# Proteome of ciprofloxacin-sensitive Staphylococcus aureus grown in tryptic soy broth (1 to 361 of 1445)

A ciprofloxacin-sensitive Staphylococcus aureus strain was grown in tryptic soy broth (TSB), a rich laboratory medium, and whole-cell proteins were measured by label-free DIA mass spectrometry. This strain is the susceptible counterpart of a ciprofloxacin-resistant strain studied alongside it.

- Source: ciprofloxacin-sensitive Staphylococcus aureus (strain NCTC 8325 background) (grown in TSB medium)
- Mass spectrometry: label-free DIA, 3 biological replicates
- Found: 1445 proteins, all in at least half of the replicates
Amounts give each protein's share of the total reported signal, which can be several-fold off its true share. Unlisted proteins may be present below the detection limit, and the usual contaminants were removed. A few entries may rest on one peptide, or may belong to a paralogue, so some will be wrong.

| Gene name | Protein | Abundance (%) | Seen in |
| --- | --- | --- | --- |
| rpsI | Small ribosomal subunit protein uS9 | 1.8 | 3/3 |
| SAOUHSC_01490 | DNA-binding protein HU, putative | 1.6 | 3/3 |
| rplQ | Large ribosomal subunit protein bL17 | 1.6 | 3/3 |
| rplU | Large ribosomal subunit protein bL21 | 1.4 | 3/3 |
| rplD | Large ribosomal subunit protein uL4 | 1.3 | 3/3 |
| rpsM | Small ribosomal subunit protein uS13 | 1.2 | 3/3 |
| rpmA | Large ribosomal subunit protein bL27 | 1.2 | 3/3 |
| rplS | Large ribosomal subunit protein bL19 | 1 | 3/3 |
| fda | Fructose-bisphosphate aldolase class 1 | 1 | 3/3 |
| tuf | Elongation factor Tu | 0.98 | 3/3 |
| rplK | Large ribosomal subunit protein uL11 | 0.97 | 3/3 |
| rplR | Large ribosomal subunit protein uL18 | 0.95 | 3/3 |
| rpsC | Small ribosomal subunit protein uS3 | 0.94 | 3/3 |
| rpsL | Small ribosomal subunit protein uS12 | 0.89 | 3/3 |
| rpsH | Small ribosomal subunit protein uS8 | 0.86 | 3/3 |
| rplL | Large ribosomal subunit protein bL12 | 0.85 | 3/3 |
| rpmC | Large ribosomal subunit protein uL29 | 0.84 | 3/3 |
| rpsD | Small ribosomal subunit protein uS4 | 0.83 | 3/3 |
| rpsO | Small ribosomal subunit protein uS15 | 0.82 | 3/3 |
| rplE | Large ribosomal subunit protein uL5 | 0.8 | 3/3 |
| rplT | Large ribosomal subunit protein bL20 | 0.74 | 3/3 |
| rplJ | Large ribosomal subunit protein uL10 | 0.73 | 3/3 |
| rplX | Large ribosomal subunit protein uL24 | 0.73 | 3/3 |
| SAOUHSC_00795 | Glyceraldehyde-3-phosphate dehydrogenase | 0.71 | 3/3 |
| rplY | Large ribosomal subunit protein bL25 | 0.7 | 3/3 |
| rpsP | Small ribosomal subunit protein bS16 | 0.7 | 3/3 |
| SAOUHSC_01041 | Pyruvate dehydrogenase E1 component subunit beta | 0.69 | 3/3 |
| rplF | Large ribosomal subunit protein uL6 | 0.68 | 3/3 |
| rplM | Large ribosomal subunit protein uL13 | 0.68 | 3/3 |
| eno | Enolase | 0.65 | 3/3 |
| rpmD | Large ribosomal subunit protein uL30 | 0.65 | 3/3 |
| ahpC | Alkyl hydroperoxide reductase C | 0.64 | 3/3 |
| rplO | Large ribosomal subunit protein uL15 | 0.61 | 3/3 |
| rpmG1/rpmG2 | Large ribosomal subunit protein bL33A | 0.6 | 3/3 |
| rpsG | Small ribosomal subunit protein uS7 | 0.59 | 3/3 |
| rplV | Large ribosomal subunit protein uL22 | 0.53 | 3/3 |
| SAOUHSC_01043 | Dihydrolipoyl dehydrogenase | 0.51 | 3/3 |
| rpsS | Small ribosomal subunit protein uS19 | 0.5 | 3/3 |
| rplB | Large ribosomal subunit protein uL2 | 0.5 | 3/3 |
| rpsE | Small ribosomal subunit protein uS5 | 0.5 | 3/3 |
| rplA | Large ribosomal subunit protein uL1 | 0.5 | 3/3 |
| asp23 | Alkaline shock protein 23 | 0.5 | 3/3 |
| rpsQ | Small ribosomal subunit protein uS17 | 0.49 | 3/3 |
| SAOUHSC_02145 | Uncharacterized protein | 0.47 | 3/3 |
| tsf | Elongation factor Ts | 0.47 | 3/3 |
| fusA | Elongation factor G | 0.47 | 3/3 |
| SAOUHSC_00488 | Cysteine synthase | 0.46 | 3/3 |
| dnaK | Chaperone protein DnaK | 0.45 | 3/3 |
| rpsU | Small ribosomal subunit protein bS21 | 0.44 | 3/3 |
| clpP | ATP-dependent Clp protease proteolytic subunit | 0.44 | 3/3 |
| deoD | Purine nucleoside phosphorylase DeoD-type | 0.43 | 3/3 |
| SAOUHSC_01747 | Preprotein translocase, YajC subunit | 0.43 | 3/3 |
| rpsF | Small ribosomal subunit protein bS6 | 0.42 | 3/3 |
| rpsB | Small ribosomal subunit protein uS2 | 0.41 | 3/3 |
| atpA | ATP synthase subunit alpha | 0.4 | 3/3 |
| rplN | Large ribosomal subunit protein uL14 | 0.4 | 3/3 |
| rpmE2 | Large ribosomal subunit protein bL31B | 0.39 | 3/3 |
| SAOUHSC_02366 | Fructose-bisphosphate aldolase | 0.38 | 3/3 |
| SAOUHSC_01040 | Pyruvate dehydrogenase E1 component subunit alpha | 0.37 | 3/3 |
| sarA | Transcriptional regulator SarA | 0.35 | 3/3 |
| pyk | Pyruvate kinase | 0.35 | 3/3 |
| rpoA | DNA-directed RNA polymerase subunit alpha | 0.33 | 3/3 |
| SAOUHSC_00819 | Cold shock protein CspA | 0.32 | 3/3 |
| acpP | Acyl carrier protein | 0.31 | 3/3 |
| rpsK | Small ribosomal subunit protein uS11 | 0.31 | 3/3 |
| codY | Global transcriptional regulator CodY | 0.3 | 3/3 |
| SAOUHSC_01362 | Tautomerase | 0.3 | 3/3 |
| SAOUHSC_01042 | Dihydrolipoamide acetyltransferase component of pyruvate dehydrogenase complex | 0.3 | 3/3 |
| rplC | Large ribosomal subunit protein uL3 | 0.3 | 3/3 |
| SAOUHSC_02381 | Ferritin/DPS domain-containing protein | 0.3 | 3/3 |
| SAOUHSC_01901 | Transaldolase | 0.29 | 3/3 |
| mqo | Probable malate:quinone oxidoreductase | 0.29 | 3/3 |
| ldh1 | L-lactate dehydrogenase 1 | 0.29 | 3/3 |
| efp | Elongation factor P | 0.29 | 3/3 |
| SAOUHSC_01855 | UPF0478 protein SAOUHSC_01855 | 0.27 | 3/3 |
| pyrH | Uridylate kinase | 0.27 | 3/3 |
| SAOUHSC_01814 | UspA domain-containing protein | 0.27 | 3/3 |
| SAOUHSC_02430 | ABC transporter periplasmic binding protein, putative | 0.27 | 3/3 |
| atpD | ATP synthase subunit beta | 0.26 | 3/3 |
| pfkA | ATP-dependent 6-phosphofructokinase | 0.26 | 3/3 |
| traP | Signal transduction protein TRAP | 0.26 | 3/3 |
| tpx | Thiol peroxidase | 0.25 | 3/3 |
| pgk | Phosphoglycerate kinase | 0.25 | 3/3 |
| ftsZ | Cell division protein FtsZ | 0.25 | 3/3 |
| SAOUHSC_02699 | Amino acid ABC transporter substrate-binding protein | 0.25 | 3/3 |
| rplP | Large ribosomal subunit protein uL16 | 0.25 | 3/3 |
| SAOUHSC_01605 | 6-phosphogluconate dehydrogenase, decarboxylating | 0.24 | 3/3 |
| pgi | Glucose-6-phosphate isomerase | 0.24 | 3/3 |
| grpE | Protein GrpE | 0.23 | 3/3 |
| SAOUHSC_00574 | Phosphate acetyltransferase | 0.23 | 3/3 |
| groEL | Chaperonin GroEL | 0.22 | 3/3 |
| fbp | Fructose-1,6-bisphosphatase class 3 | 0.22 | 3/3 |
| SAOUHSC_01430 | PTS system glucose-specific EIIA component | 0.22 | 3/3 |
| tig | Trigger factor | 0.22 | 3/3 |
| ppaC | Probable manganese-dependent inorganic pyrophosphatase | 0.22 | 3/3 |
| menB | 1,4-dihydroxy-2-naphthoyl-CoA synthase | 0.21 | 3/3 |
| SAOUHSC_00749 | Fe/B12 periplasmic-binding domain-containing protein | 0.21 | 3/3 |
| tpiA | Triosephosphate isomerase | 0.21 | 3/3 |
| SAOUHSC_01819 | Putative universal stress protein SAOUHSC_01819 | 0.21 | 3/3 |
| ribH | 6,7-dimethyl-8-ribityllumazine synthase | 0.21 | 3/3 |
| guaB | Inosine-5'-monophosphate dehydrogenase | 0.21 | 3/3 |
| ldh2 | L-lactate dehydrogenase 2 | 0.21 | 3/3 |
| SAOUHSC_01029 | Phosphoenolpyruvate-protein phosphotransferase | 0.21 | 3/3 |
| SAOUHSC_01337 | Transketolase | 0.2 | 3/3 |
| ftnA | Bacterial non-heme ferritin | 0.2 | 3/3 |
| lysS | Lysine--tRNA ligase | 0.2 | 3/3 |
| rplW | Large ribosomal subunit protein uL23 | 0.2 | 3/3 |
| gcvT | Aminomethyltransferase | 0.2 | 3/3 |
| fabI | Enoyl-[acyl-carrier-protein] reductase [NADPH] FabI | 0.2 | 3/3 |
| SAOUHSC_00536 | Branched-chain-amino-acid aminotransferase | 0.2 | 3/3 |
| rqcP | RQC P-site tRNA stabilizing factor | 0.2 | 3/3 |
| SAOUHSC_00878 | Type II NADH:quinone oxidoreductase | 0.19 | 3/3 |
| rpoE | Probable DNA-directed RNA polymerase subunit delta | 0.19 | 3/3 |
| sarS | HTH-type transcriptional regulator SarS | 0.19 | 3/3 |
| SAOUHSC_02849 | Pyruvate oxidase, putative | 0.19 | 3/3 |
| SAOUHSC_02135 | Prephenate dehydratase | 0.19 | 3/3 |
| rot | HTH-type transcriptional regulator rot | 0.18 | 3/3 |
| SAOUHSC_01493 | Small ribosomal subunit protein bS1 | 0.18 | 3/3 |
| ackA | Acetate kinase | 0.18 | 3/3 |
| floA | Flotillin-like protein FloA | 0.18 | 3/3 |
| SAOUHSC_02096 | YtxH domain-containing protein | 0.18 | 3/3 |
| qoxB | Probable quinol oxidase subunit 1 | 0.18 | 3/3 |
| infC | Translation initiation factor IF-3 | 0.18 | 3/3 |
| SAOUHSC_00785 | Thioredoxin reductase | 0.18 | 3/3 |
| SAOUHSC_01287 | Glutamine synthetase | 0.17 | 3/3 |
| SAOUHSC_02554 | Fe/B12 periplasmic-binding domain-containing protein | 0.17 | 3/3 |
| gatA | Glutamyl-tRNA(Gln) amidotransferase subunit A | 0.17 | 3/3 |
| pdxS | Pyridoxal 5'-phosphate synthase subunit PdxS | 0.17 | 3/3 |
| rpmF | Large ribosomal subunit protein bL32 | 0.17 | 3/3 |
| sodA | Superoxide dismutase [Mn] 1 | 0.17 | 3/3 |
| hpf | Ribosome hibernation promotion factor | 0.16 | 3/3 |
| SAOUHSC_01336 | UPF0291 protein SAOUHSC_01336 | 0.16 | 3/3 |
| SAOUHSC_01977 | UPF0342 protein SAOUHSC_01977 | 0.16 | 3/3 |
| adk | Adenylate kinase | 0.16 | 3/3 |
| fabZ | 3-hydroxyacyl-[acyl-carrier-protein] dehydratase FabZ | 0.16 | 3/3 |
| ftsA | Cell division protein FtsA | 0.15 | 3/3 |
| SAOUHSC_00074 | Periplasmic binding protein, putative | 0.15 | 3/3 |
| qoxA | Probable quinol oxidase subunit 2 | 0.15 | 3/3 |
| rpoC | DNA-directed RNA polymerase subunit beta' | 0.15 | 3/3 |
| SAOUHSC_01721 | UPF0297 protein SAOUHSC_01721 | 0.15 | 3/3 |
| SAOUHSC_02443 | Alkaline shock response membrane anchor protein AmaP | 0.15 | 3/3 |
| cspA | Cold shock protein CspA | 0.15 | 3/3 |
| rpoB | DNA-directed RNA polymerase subunit beta | 0.15 | 3/3 |
| frr | Ribosome-recycling factor | 0.15 | 3/3 |
| SAOUHSC_01382 | Permease | 0.15 | 3/3 |
| gatB | Aspartyl/glutamyl-tRNA(Asn/Gln) amidotransferase subunit B | 0.15 | 3/3 |
| asnS | Asparagine--tRNA ligase | 0.15 | 3/3 |
| SAOUHSC_02698 | Amino acid ABC transproter, permease protein, putative | 0.15 | 3/3 |
| SAOUHSC_00848 | Fe-S cluster assembly protein SufD | 0.15 | 3/3 |
| SAOUHSC_00851 | Iron-sulfur cluster assembly SufBD family protein SAOUHSC_00851 | 0.15 | 3/3 |
| SAOUHSC_00891 | Putative peptidyl-prolyl cis-trans isomerase | 0.14 | 3/3 |
| pnp | Polyribonucleotide nucleotidyltransferase | 0.14 | 3/3 |
| SAOUHSC_00743 | ribonucleoside-diphosphate reductase | 0.14 | 3/3 |
| SAOUHSC_00690 | Uncharacterized protein | 0.14 | 3/3 |
| metK | S-adenosylmethionine synthase | 0.14 | 3/3 |
| trxA | Thioredoxin | 0.14 | 3/3 |
| rpsT | Small ribosomal subunit protein bS20 | 0.14 | 3/3 |
| clpC | ATP-dependent Clp protease ATP-binding subunit ClpC | 0.14 | 3/3 |
| upp | Uracil phosphoribosyltransferase | 0.14 | 3/3 |
| rplI | Large ribosomal subunit protein bL9 | 0.14 | 3/3 |
| def | Peptide deformylase | 0.14 | 3/3 |
| rpmJ | Large ribosomal subunit protein bL36 | 0.14 | 3/3 |
| clpB | Chaperone protein ClpB | 0.14 | 3/3 |
| spoVG | Putative septation protein SpoVG | 0.14 | 3/3 |
| glyQS | Glycine--tRNA ligase | 0.14 | 3/3 |
| SAOUHSC_00921 | 3-oxoacyl-[acyl-carrier-protein] synthase 2 | 0.14 | 3/3 |
| glpD | Aerobic glycerol-3-phosphate dehydrogenase | 0.13 | 3/3 |
| SAOUHSC_02830 | D-lactate dehydrogenase | 0.13 | 3/3 |
| SAOUHSC_01199 | 3-oxoacyl-[acyl-carrier-protein] reductase | 0.13 | 3/3 |
| SAOUHSC_00002 | Beta sliding clamp | 0.13 | 3/3 |
| SAOUHSC_01933 | site-specific DNA-methyltransferase (adenine-specific) | 0.12 | 3/3 |
| SAOUHSC_01054 | UPF0637 protein SAOUHSC_01054 | 0.12 | 3/3 |
| tarI | Ribitol-5-phosphate cytidylyltransferase 1 | 0.12 | 3/3 |
| SAOUHSC_00950 | Esterase family protein | 0.12 | 3/3 |
| SAOUHSC_01979 | HTH cro/C1-type domain-containing protein | 0.12 | 3/3 |
| ahpF | Alkyl hydroperoxide reductase subunit F | 0.12 | 3/3 |
| SAOUHSC_01192 | Uncharacterized protein | 0.12 | 3/3 |
| SAOUHSC_00847 | ABC transporter, ATP-binding protein, putative | 0.12 | 3/3 |
| mgrA | HTH-type transcriptional regulator MgrA | 0.12 | 3/3 |
| SAOUHSC_00483 | S1 RNA binding domain protein | 0.12 | 3/3 |
| SAOUHSC_00513 | Putative TrmH family tRNA/rRNA methyltransferase | 0.12 | 3/3 |
| nusA | Transcription termination/antitermination protein NusA | 0.12 | 3/3 |
| SAOUHSC_01987 | Glucosamine-6-phosphate isomerase | 0.11 | 3/3 |
| glmS | Glutamine--fructose-6-phosphate aminotransferase [isomerizing] | 0.11 | 3/3 |
| dltA | D-alanine--D-alanyl carrier protein ligase | 0.11 | 3/3 |
| isdA | Iron-regulated surface determinant protein A | 0.11 | 3/3 |
| metG | Methionine--tRNA ligase | 0.11 | 3/3 |
| atpH | ATP synthase subunit delta | 0.11 | 3/3 |
| SAOUHSC_01135 | Beta-class phenol-soluble modulin | 0.11 | 3/3 |
| SAOUHSC_00906 | Uncharacterized protein SAOUHSC_00906 | 0.11 | 3/3 |
| cshA | DEAD-box ATP-dependent RNA helicase CshA | 0.11 | 3/3 |
| secY | Protein translocase subunit SecY | 0.11 | 3/3 |
| pyrG | CTP synthase | 0.11 | 3/3 |
| SAOUHSC_00937 | Oligopeptidase F | 0.11 | 3/3 |
| SAOUHSC_01338 | UPF0154 protein SAOUHSC_01338 | 0.11 | 3/3 |
| pyrE | Orotate phosphoribosyltransferase | 0.11 | 3/3 |
| SAOUHSC_02694 | Thioredoxin-like fold domain-containing protein | 0.11 | 3/3 |
| rpoZ | DNA-directed RNA polymerase subunit omega | 0.11 | 3/3 |
| clpX | ATP-dependent Clp protease ATP-binding subunit ClpX | 0.11 | 3/3 |
| SAOUHSC_00204 | nitric oxide dioxygenase | 0.11 | 3/3 |
| SAOUHSC_02150 | Thioredoxin family protein | 0.1 | 3/3 |
| SAOUHSC_02191 | Phage major capsid protein, HK97 family | 0.1 | 3/3 |
| SAOUHSC_02860 | HMG-CoA synthase, putative | 0.1 | 3/3 |
| SAOUHSC_02258 | Nitroreductase domain-containing protein | 0.1 | 3/3 |
| infB | Translation initiation factor IF-2 | 0.1 | 3/3 |
| sarR | HTH-type transcriptional regulator SarR | 0.1 | 3/3 |
| glmM | Phosphoglucosamine mutase | 0.099 | 3/3 |
| prsA | Foldase protein PrsA | 0.099 | 3/3 |
| SAOUHSC_01852 | Chorismate mutase domain-containing protein | 0.096 | 3/3 |
| SAOUHSC_00708 | Fructose specific permease, putative | 0.096 | 3/3 |
| isdB | Iron-regulated surface determinant protein B | 0.096 | 3/3 |
| cysS | Cysteine--tRNA ligase | 0.096 | 3/3 |
| guaA | GMP synthase [glutamine-hydrolyzing] | 0.096 | 3/3 |
| gpmI | 2,3-bisphosphoglycerate-independent phosphoglycerate mutase | 0.094 | 3/3 |
| katA | Catalase | 0.092 | 3/3 |
| SAOUHSC_01867 | D-alanine aminotransferase | 0.092 | 3/3 |
| atpG | ATP synthase gamma chain | 0.091 | 3/3 |
| rsbW | Serine-protein kinase RsbW | 0.091 | 3/3 |
| fabH | Beta-ketoacyl-[acyl-carrier-protein] synthase III | 0.091 | 3/3 |
| rex | Redox-sensing transcriptional repressor Rex | 0.091 | 3/3 |
| atpF | ATP synthase subunit b | 0.091 | 3/3 |
| glyA | Serine hydroxymethyltransferase | 0.091 | 3/3 |
| gpsB | Cell cycle protein GpsB | 0.091 | 3/3 |
| SAOUHSC_01868 | Putative dipeptidase SAOUHSC_01868 | 0.09 | 3/3 |
| sdrD | Serine-aspartate repeat-containing protein D | 0.09 | 3/3 |
| rnj2 | Ribonuclease J 2 | 0.09 | 3/3 |
| recA | Protein RecA | 0.09 | 3/3 |
| SAOUHSC_01630 | Rhodanese domain-containing protein | 0.089 | 3/3 |
| ychF | Ribosome-binding ATPase YchF | 0.089 | 3/3 |
| panB | 3-methyl-2-oxobutanoate hydroxymethyltransferase | 0.088 | 3/3 |
| ftsH | ATP-dependent zinc metalloprotease FtsH | 0.088 | 3/3 |
| SAOUHSC_02577 | Putative 2-hydroxyacid dehydrogenase SAOUHSC_02577 | 0.088 | 3/3 |
| SAOUHSC_01067 | DUF420 domain-containing protein | 0.087 | 3/3 |
| bipA | Large ribosomal subunit assembly factor BipA | 0.086 | 3/3 |
| SAOUHSC_01732 | Iron-sulfur cluster regulator IscR | 0.085 | 3/3 |
| SAOUHSC_00835 | Arsenate reductase | 0.084 | 3/3 |
| SAOUHSC_00903 | Signal peptidase I | 0.084 | 3/3 |
| plsX | Phosphate acyltransferase | 0.083 | 3/3 |
| secA1 | Protein translocase subunit SecA 1 | 0.082 | 3/3 |
| murA | UDP-N-acetylglucosamine 1-carboxyvinyltransferase | 0.082 | 3/3 |
| thrS | Threonine--tRNA ligase | 0.082 | 3/3 |
| SAOUHSC_00336 | Probable acetyl-CoA acyltransferase | 0.082 | 3/3 |
| aspS | Aspartate--tRNA ligase | 0.081 | 3/3 |
| gltX | Glutamate--tRNA ligase | 0.081 | 3/3 |
| SAOUHSC_01719 | UPF0473 protein SAOUHSC_01719 | 0.081 | 3/3 |
| SAOUHSC_01837 | 1-acyl-sn-glycerol-3-phosphate acyltransferases domain protein | 0.08 | 3/3 |
| zwf | Glucose-6-phosphate 1-dehydrogenase | 0.08 | 3/3 |
| lepA | Elongation factor 4 | 0.08 | 3/3 |
| dltC | D-alanyl carrier protein | 0.08 | 3/3 |
| sepF | Cell division protein SepF | 0.08 | 3/3 |
| SAOUHSC_01193 | Uncharacterized protein SAOUHSC_01193 | 0.079 | 3/3 |
| SAOUHSC_01110 | Fibrinogen-binding protein | 0.079 | 3/3 |
| SAOUHSC_00742 | Ribonucleoside-diphosphate reductase | 0.079 | 3/3 |
| greA | Transcription elongation factor GreA | 0.078 | 3/3 |
| SAOUHSC_02666 | DUF4889 domain-containing protein | 0.078 | 3/3 |
| SAOUHSC_01394 | Aspartokinase | 0.078 | 2/3 |
| SAOUHSC_02442 | DUF2273 domain-containing protein | 0.077 | 3/3 |
| nadE | NH(3)-dependent NAD(+) synthetase | 0.077 | 3/3 |
| SAOUHSC_01158 | DivIVA domain-containing protein | 0.077 | 3/3 |
| cdr | Coenzyme A disulfide reductase | 0.077 | 3/3 |
| SAOUHSC_01968 | HIT domain-containing protein | 0.077 | 3/3 |
| der | GTPase Der | 0.077 | 3/3 |
| SAOUHSC_00485 | Hypoxanthine phosphoribosyltransferase | 0.077 | 3/3 |
| hisS | Histidine--tRNA ligase | 0.077 | 3/3 |
| SAOUHSC_01969 | YtxH domain-containing protein | 0.076 | 3/3 |
| SAOUHSC_01858 | tRNA-binding domain-containing protein | 0.076 | 3/3 |
| proS | Proline--tRNA ligase | 0.075 | 3/3 |
| prfA | Peptide chain release factor 1 | 0.075 | 3/3 |
| dapH | 2,3,4,5-tetrahydropyridine-2,6-dicarboxylate N-acetyltransferase | 0.074 | 3/3 |
| gmk | Guanylate kinase | 0.074 | 3/3 |
| SAOUHSC_00356 | PepSY domain-containing protein | 0.074 | 3/3 |
| SAOUHSC_00893 | FMN oxidoreductase, putative | 0.074 | 3/3 |
| femA | Aminoacyltransferase FemA | 0.074 | 3/3 |
| groES | Co-chaperonin GroES | 0.073 | 3/3 |
| SAOUHSC_01622 | Uncharacterized protein | 0.073 | 3/3 |
| SAOUHSC_00349 | Single-stranded DNA-binding protein | 0.073 | 3/3 |
| rpmB | Large ribosomal subunit protein bL28 | 0.073 | 3/3 |
| SAOUHSC_03022 | UPF0312 protein SAOUHSC_03022 | 0.072 | 3/3 |
| serS | Serine--tRNA ligase | 0.072 | 3/3 |
| chdC | Coproheme decarboxylase | 0.072 | 3/3 |
| SAOUHSC_01838 | Serine protease HtrA-like | 0.072 | 3/3 |
| deoB | Phosphopentomutase | 0.072 | 3/3 |
| hemL1 | Glutamate-1-semialdehyde 2,1-aminomutase 1 | 0.071 | 3/3 |
| SAOUHSC_01346 | Glycine betaine transporter, putative | 0.071 | 3/3 |
| SAOUHSC_01198 | Malonyl CoA-acyl carrier protein transacylase | 0.071 | 3/3 |
| thyA | Thymidylate synthase | 0.071 | 3/3 |
| SAOUHSC_01698 | CRM domain-containing protein | 0.071 | 3/3 |
| SAOUHSC_01850 | Catabolite control protein A | 0.071 | 3/3 |
| SAOUHSC_02820 | ABC transporter domain-containing protein | 0.071 | 3/3 |
| SAOUHSC_00675 | Probable transcriptional regulatory protein SAOUHSC_00675 | 0.07 | 3/3 |
| pyrR | Bifunctional protein PyrR | 0.07 | 3/3 |
| SAOUHSC_00444 | Nucleoid-associated protein SAOUHSC_00444 | 0.069 | 3/3 |
| SAOUHSC_00367 | L-cystine uptake protein TcyP | 0.069 | 3/3 |
| SAOUHSC_01610 | Bacilliredoxin SAOUHSC_01610 | 0.069 | 3/3 |
| SAOUHSC_01677 | Uncharacterized protein | 0.069 | 3/3 |
| argS | Arginine--tRNA ligase | 0.069 | 3/3 |
| valS | Valine--tRNA ligase | 0.069 | 3/3 |
| SAOUHSC_00562 | pyridoxal kinase | 0.069 | 3/3 |
| vraR | Response regulator protein VraR | 0.068 | 3/3 |
| trpS | Tryptophan--tRNA ligase | 0.068 | 3/3 |
| SAOUHSC_02909 | Dihydroorotate dehydrogenase (quinone) | 0.068 | 3/3 |
| SAOUHSC_01646 | Glucokinase | 0.067 | 3/3 |
| gpmA | 2,3-bisphosphoglycerate-dependent phosphoglycerate mutase | 0.067 | 3/3 |
| SAOUHSC_01433 | DegV family protein | 0.067 | 3/3 |
| SAOUHSC_01999 | thioredoxin-dependent peroxiredoxin | 0.067 | 3/3 |
| isaA | Probable transglycosylase IsaA | 0.066 | 3/3 |
| prs | Ribose-phosphate pyrophosphokinase | 0.066 | 3/3 |
| nfo | Probable endonuclease 4 | 0.066 | 3/3 |
| SAOUHSC_02372 | DUF2750 domain-containing protein | 0.066 | 3/3 |
| SAOUHSC_00637 | ABC transporter domain-containing protein | 0.065 | 3/3 |
| SAOUHSC_00634 | ABC transporter, substrate-binding protein, putative | 0.064 | 3/3 |
| SAOUHSC_02574 | 6-phosphogluconate dehydrogenase, decarboxylating | 0.064 | 3/3 |
| SAOUHSC_02467 | Alpha-acetolactate decarboxylase | 0.064 | 3/3 |
| alr1 | Alanine racemase 1 | 0.064 | 3/3 |
| purB | Adenylosuccinate lyase | 0.064 | 3/3 |
| SAOUHSC_01801 | Isocitrate dehydrogenase [NADP] | 0.063 | 3/3 |
| SAOUHSC_00049 | DNA2/NAM7 helicase-like C-terminal domain-containing protein | 0.063 | 3/3 |
| hslU | ATP-dependent protease ATPase subunit HslU | 0.063 | 3/3 |
| ileS | Isoleucine--tRNA ligase | 0.063 | 3/3 |
| ffh | Signal recognition particle protein | 0.063 | 3/3 |
| rho | Transcription termination factor Rho | 0.063 | 3/3 |
| pdxT | Pyridoxal 5'-phosphate synthase subunit PdxT | 0.062 | 3/3 |
| rnj1 | Ribonuclease J 1 | 0.062 | 3/3 |
| SAOUHSC_01810 | NADP-dependent malic enzyme, putative | 0.062 | 3/3 |
| SAOUHSC_00669 | DUF47 domain-containing protein | 0.062 | 3/3 |
| hemC | Porphobilinogen deaminase | 0.061 | 3/3 |
| rpsR | Small ribosomal subunit protein bS18 | 0.061 | 3/3 |
| xpt | Xanthine phosphoribosyltransferase | 0.061 | 3/3 |
| SAOUHSC_02697 | Amino acid ABC transporter, ATP-binding protein, putative | 0.061 | 3/3 |
| SAOUHSC_02158 | Aminotransferase class I/classII large domain-containing protein | 0.06 | 3/3 |
| SAOUHSC_01869 | YtxH domain-containing protein | 0.06 | 3/3 |
| SAOUHSC_01477 | Zinc metallopeptidase | 0.06 | 3/3 |
| pyrC | Dihydroorotase | 0.059 | 3/3 |
| SAOUHSC_02417 | Iron-sulfur cluster carrier protein | 0.059 | 3/3 |
| accD | Acetyl-coenzyme A carboxylase carboxyl transferase subunit beta | 0.059 | 3/3 |
| tyrS | Tyrosine--tRNA ligase | 0.059 | 3/3 |
| sucC | Succinate--CoA ligase [ADP-forming] subunit beta | 0.059 | 3/3 |
| SAOUHSC_01354 | Sodium:alanine symporter family protein, putative | 0.058 | 3/3 |
| pheT | Phenylalanine--tRNA ligase beta subunit | 0.058 | 3/3 |
| deoC | Deoxyribose-phosphate aldolase | 0.058 | 3/3 |
| SAOUHSC_01828 | GAF domain protein | 0.058 | 3/3 |
| esxA | Type VII secretion system extracellular protein A | 0.058 | 3/3 |
| SAOUHSC_00801 | Protein translocase subunit SecG | 0.058 | 3/3 |
| SAOUHSC_00717 | DM13 domain-containing protein | 0.058 | 3/3 |
| tarL | Teichoic acid ribitol-phosphate polymerase TarL | 0.057 | 3/3 |
| SAOUHSC_01392 | ABC transporter, ATP-binding protein, putative | 0.057 | 3/3 |
| tarJ | Ribulose-5-phosphate reductase 1 | 0.057 | 3/3 |
| alaS | Alanine--tRNA ligase | 0.057 | 3/3 |
| gcvH | Glycine cleavage system H protein | 0.057 | 3/3 |
| leuS | Leucine--tRNA ligase | 0.057 | 3/3 |
| SAOUHSC_02308 | YdbS-like PH domain-containing protein | 0.057 | 2/3 |
| dagK | Diacylglycerol kinase | 0.056 | 3/3 |
| SAOUHSC_00182 | Isoprenylcysteine carboxyl methyltransferase family protein | 0.056 | 3/3 |
| trmFO | Methylenetetrahydrofolate--tRNA-(uracil-5-)-methyltransferase TrmFO | 0.056 | 3/3 |
| SAOUHSC_02363 | Putative aldehyde dehydrogenase | 0.056 | 3/3 |
| SAOUHSC_00539 | Deoxynucleoside kinase domain-containing protein | 0.056 | 3/3 |
| SAOUHSC_01249 | Riboflavin biosynthesis protein | 0.055 | 3/3 |
| SAOUHSC_00538 | Haloacid dehalogenase-like hydrolase, putative | 0.054 | 3/3 |
| SAOUHSC_01027 | DUF697 domain-containing protein | 0.054 | 3/3 |
| ssaA2 | Staphylococcal secretory antigen ssaA2 | 0.054 | 3/3 |
| mscL | Large-conductance mechanosensitive channel | 0.054 | 3/3 |

Ribosomal proteins and the nucleoid protein HU lead the list. Glycolytic enzymes, pyruvate dehydrogenase, elongation factors, the general stress protein Asp23, the chaperone DnaK and the Clp protease subunit ClpP are also among the most abundant.